Title: Felis catus RPL28 Large ribosomal subunit protein eL28

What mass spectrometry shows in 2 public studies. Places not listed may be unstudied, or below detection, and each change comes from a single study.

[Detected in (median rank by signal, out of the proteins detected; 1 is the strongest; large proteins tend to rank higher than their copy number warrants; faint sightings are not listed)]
renal cortex | no. 1200 of 2600 (1 study)
skeletal muscle | no. 1100 of 2100 (1 study)
renal medulla | no. 1300 of 2400 (1 study)